# SDS22 (Protein phosphatase 1 regulatory subunit SDS22), Saccharomyces cerevisiae

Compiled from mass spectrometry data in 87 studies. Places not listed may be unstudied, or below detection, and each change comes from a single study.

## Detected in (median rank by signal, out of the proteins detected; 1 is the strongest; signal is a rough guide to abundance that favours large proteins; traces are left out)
• meiotic cells: no. 710 of 2600 (1 study)
• colonies: no. 840 of 2500 (1 study)
• cultured cells: no. 950 of 3100 (78 studies, middle half 750 to 1200)

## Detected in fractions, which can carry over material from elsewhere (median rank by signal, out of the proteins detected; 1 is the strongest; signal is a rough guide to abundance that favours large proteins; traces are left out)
• cultured cells, soluble fraction: no. 740 of 2700 (1 study)

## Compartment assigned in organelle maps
• cytosol (UniProt gives nucleus): yeast cells

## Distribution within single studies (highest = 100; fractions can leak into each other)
• fractions of cultured cells: whole 100, crude membranes 47, ER membranes, Rtn1 immunoisolation 35, carbonate-washed membranes 18
• fractions of cultured cells: cytosol 100, 1,000 g pellet 49, 3,000 g pellet 49, 6,000 g pellet 43, down to 78,000 g pellet 16

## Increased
• wild-type Saccharomyces cerevisiae cells grown in SCD medium; tunicamycin (4 h) vs untreated: 2.2-fold (n=4)
• wild-type Saccharomyces cerevisiae cells grown in SCD medium; tunicamycin (4 h) vs untreated, in rpn4 deletion cells: 1.6-fold (n=4)
• Saccharomyces cerevisiae chemostat cultures at dilution rate 0.2 per hour; nitrogen limitation (C/N 30) vs carbon limitation: 1.5-fold (n=2)
• Saccharomyces cerevisiae chemostat cultures at dilution rate 0.2 per hour; nitrogen limitation (C/N 50) vs carbon limitation: 1.9-fold (n=2)
• Saccharomyces cerevisiae chemostat cultures at dilution rate 0.2 per hour; nitrogen limitation (C/N 115) vs carbon limitation: 2.3-fold (n=2)
• Saccharomyces cerevisiae cells; 42 °C for 60 min vs 25 °C, Hsf1-depleted Msn2/4-deleted cells: 3.1-fold (n=3)
• Saccharomyces cerevisiae cells; 37 °C for 60 min vs 25 °C, Hsf1-depleted Msn2/4-deleted cells: 4.8-fold (n=3)
• Saccharomyces cerevisiae cells; Hsf1 depletion with Msn2/Msn4 deletion vs wild type, at 37 °C for 60 min: 3-fold (n=3)
• sucrose gradient fractions of formaldehyde-crosslinked cytoplasmic extracts from Saccharomyces cerevisiae BY4741 cells; 10 mM 3-AT (15 min) vs untreated, monosome fraction: 5.1-fold (n=4)
• clarified lysate of Saccharomyces cerevisiae BY4742 cells from log-phase culture; desiccated and rehydrated soluble fraction vs total lysate: 1.7-fold (n=3)
• whole-cell homogenate of Saccharomyces cerevisiae (strain SSY122) cells grown in SCD medium; 8 mM DTT (2 h) vs untreated: 1.7-fold (n=3)
• whole-cell homogenate of Saccharomyces cerevisiae (strain SSY122) cells grown in SCD medium; 2 ug/ml tunicamycin (3 h) vs untreated: 1.7-fold (n=3)
• Saccharomyces cerevisiae cells; ethanol vs glucose as carbon source, wild type: 2-fold (n=4)
• haploid Saccharomyces cerevisiae cells grown in SCD medium; prior heat shock vs no heat shock, 1 h glucose starvation: 1.6-fold (n=4)
• haploid Saccharomyces cerevisiae cells grown in SCD medium; prior heat shock vs no heat shock, 20 h glucose starvation: 1.6-fold (n=4)
• haploid Saccharomyces cerevisiae cells grown in SCD medium; prior heat shock vs no heat shock, 1 h glucose starvation with antimycin A: 1.5-fold (n=4)

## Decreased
• Saccharomyces cerevisiae cells; 2 h recovery vs YPE growth, wild type: 1.5-fold (n=3)

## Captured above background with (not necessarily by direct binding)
• anti-HA pull-downs from Saccharomyces cerevisiae cell lysates; HA-PUB1 mutant N pull-down vs background control pull-down: 2.4-fold (n=5)
• anti-GFP pull-downs from Saccharomyces cerevisiae rho0 cells lacking mitochondrial DNA grown in galactose medium; Hsp78-GFP pull-down vs control pull-down, both in rho0 cells: quantified only in rho0 Hsp78-GFP (n=4)
• anti-V5 pull-downs of V5-Pdr3 from W303 yeast cells vs anti-V5 pull-downs from W303 yeast cells (no V5 tag control); V5-Pdr3 pull-down vs untagged control, both under import stress: quantified only in import stress (n=2)

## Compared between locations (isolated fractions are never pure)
• Saccharomyces cerevisiae cells expressing Elo3 bait grown in SCD complete medium; Elo3-isolated ER membranes vs whole cell lysate: 5.1-fold lower (n=3)
• Saccharomyces cerevisiae cells expressing Rtn1 bait grown in SCD complete medium; Rtn1-isolated ER membranes vs whole cell lysate: 4-fold lower (n=3)

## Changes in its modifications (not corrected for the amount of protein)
• S106 phosphorylation (P36047): Saccharomyces cerevisiae wild-type cells grown in synthetic dextrose complete medium; nitrogen starvation vs exponential growth, wild type: 1.6-fold higher (n=6)
• S158 phosphorylation (P36047): Saccharomyces cerevisiae BY4741 cells; starvation vs exponential growth: 3.2-fold lower (n=2)